## Homo sapiens KCNK3 – Potassium channel subfamily K member 3

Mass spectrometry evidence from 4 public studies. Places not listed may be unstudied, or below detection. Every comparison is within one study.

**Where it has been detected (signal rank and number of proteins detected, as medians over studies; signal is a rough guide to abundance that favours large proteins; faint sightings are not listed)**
NCI-H660 cells	no. 4800 of 9500 (1 study)

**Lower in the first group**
human NCI-H660 cells | compound T (48 h) vs DMSO | 1.6-fold (n=3)
in vitro differentiated human SGBS adipocytes | 10 µM TBBPA vs DMSO (8 days) | quantified only in DMSO 8 days (n=4)
in vitro differentiated human SGBS adipocytes | 10 µM TCBPA vs DMSO (8 days) | quantified only in DMSO 8 days (n=4)
in vitro differentiated human SGBS adipocytes | 10 µM TCBPS vs DMSO (8 days) | quantified only in DMSO 8 days (n=4)

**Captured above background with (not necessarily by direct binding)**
streptavidin pull-downs of biotinylated proteins from human cells expressing TurboID constructs | TurboID-KCNK3 pull-down vs YFP or empty-vector control | quantified only in TurboID-KCNK3 (n=4)
streptavidin pull-downs of biotinylated proteins from human cells expressing APEX constructs | APEX-KCNK3 pull-down vs YFP or empty-vector control | quantified only in APEX-KCNK3 (n=3)

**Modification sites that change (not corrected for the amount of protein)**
S324 phosphorylation (O14649): human ML-1 cells | 10% serum (10 min) vs untreated | 1.9-fold lower (n=4)
S369 phosphorylation (O14649): human ML-1 cells | 10% serum (10 min) vs untreated | 3.5-fold lower (n=4)
S373 phosphorylation (O14649): human ML-1 cells | 10% serum (10 min) vs untreated | 1.7-fold higher (n=4)